## 4-Hydroxyacetophenone

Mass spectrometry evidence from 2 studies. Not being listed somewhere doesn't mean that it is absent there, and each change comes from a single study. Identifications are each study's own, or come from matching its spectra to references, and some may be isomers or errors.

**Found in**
  fruit (Eriobotrya japonica): 1 study
  fruit (Prunus armeniaca): 1 study

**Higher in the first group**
  8 days vs 0 days of storage, water control — fruit of apricot cultivar Chuanzhihong stored at 25 °C — 4.3-fold (n=3)